Ncbp2as2, NCBP2 antisense 2 (head to head) in Rattus norvegicus

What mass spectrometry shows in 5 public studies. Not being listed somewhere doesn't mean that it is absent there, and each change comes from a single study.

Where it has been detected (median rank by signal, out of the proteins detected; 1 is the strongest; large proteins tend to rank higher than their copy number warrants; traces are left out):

* atrial cardiomyocytes; no. 1800 of 4400 (1 study)
* heart; no. 2000 of 5500 (2 studies, 1800 to 2300)
* cerebellar white matter; no. 2700 of 4900 (1 study)
* cerebellum molecular layer; no. 3000 of 5100 (1 study)
* INS-1E cells; no. 4800 of 10000 (1 study)

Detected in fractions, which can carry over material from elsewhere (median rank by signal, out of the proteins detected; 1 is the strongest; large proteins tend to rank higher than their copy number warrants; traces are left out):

* INS-1E cells, membranes; no. 2700 of 9300 (1 study)

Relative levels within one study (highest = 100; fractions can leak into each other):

* fractions of INS-1E cells: membranes 100, whole 45, nucleus 18

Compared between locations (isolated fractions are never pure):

* membrane fraction vs total lysate — Rattus norvegicus INS-1E cells — 1.8x higher (n=3)
* nucleus vs total lysate — Rattus norvegicus INS-1E cells — 2.6x lower (n=3)